Havcr1, Hepatitis A virus cellular receptor 1 homolog, Mus musculus [Q5QNS5]

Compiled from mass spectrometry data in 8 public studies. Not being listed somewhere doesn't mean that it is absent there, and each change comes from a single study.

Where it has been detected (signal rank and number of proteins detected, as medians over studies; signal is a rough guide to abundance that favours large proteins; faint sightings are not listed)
- renal proximal tubule cells — #100 of 2000 (1 study)
- blastocyst — #1200 of 4400 (3 studies, 430 to 1500)
- urine — #1400 of 2000 (1 study)

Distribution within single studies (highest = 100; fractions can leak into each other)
- blastocyst 100, morula 20

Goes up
- blastocyst vs full-grown oocyte — blastocysts from C57BL/6J female x PWK/PhJ male mice, cultured in vitro from 8-cell embryos vs full-grown oocytes of C57BL/6J female mice — quantified only in Blastocyst (n=2)
- sepsis-associated acute kidney injury vs sepsis without kidney injury, both 24 h after LPS — kidney of adult male C57BL/6 mice — 160× (n=6)
- ischemia-reperfusion injury vs sham, both on control diet — kidney of male mice — quantified only in IRI control diet (n=3)
- ischemia-reperfusion injury vs sham, both on methionine-deprived diet — kidney of male mice — quantified only in IRI Met-deprived (n=3)
- Pkd1nl/nl vs wild type — extracted fraction of kidneys from mice — quantified only in Pkd1 nl/nl (n=4)

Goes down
- methionine-deprived diet vs control diet, both after ischemia-reperfusion injury — kidney of male mice — 1.9× (n=3)